Title: SWC5, SWR1-complex protein 5 in Saccharomyces cerevisiae [P38326]

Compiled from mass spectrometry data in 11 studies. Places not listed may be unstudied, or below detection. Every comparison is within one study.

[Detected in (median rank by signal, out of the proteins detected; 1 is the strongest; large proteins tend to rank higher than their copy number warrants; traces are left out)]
cultured cells	no. 2000 of 3800 (8 studies, middle half 2000 to 2200)

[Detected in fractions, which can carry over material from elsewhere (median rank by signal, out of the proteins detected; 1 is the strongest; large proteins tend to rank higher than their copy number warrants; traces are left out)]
cultured cells, chromatin	no. 910 of 4300 (2 studies, 750 to 1100)

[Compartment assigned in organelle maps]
nucleus	yeast cells

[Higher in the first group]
prior heat shock vs no heat shock, 1 h glucose starvation [haploid Saccharomyces cerevisiae cells grown in SCD medium]: 1.6× (n=4)

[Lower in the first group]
Zeocin vs untreated, in wild-type cells [chromatin fraction of alpha-factor G1-arrested Saccharomyces cerevisiae cells]: 2.3× (n=3)